## Oryza sativa Expressed protein (LOC_Os03g25440)

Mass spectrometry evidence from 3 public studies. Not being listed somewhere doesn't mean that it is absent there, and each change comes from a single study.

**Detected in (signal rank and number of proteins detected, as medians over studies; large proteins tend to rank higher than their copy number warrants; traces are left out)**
leaf (Oryza sativa with Magnaporthe oryzae): #690 of 2300 (1 study)
seedling: #2700 of 4200 (1 study)
shoot: #2800 of 4300 (1 study)
shoot (Oryza sativa with Rhizoctonia solani): #2900 of 4300 (1 study)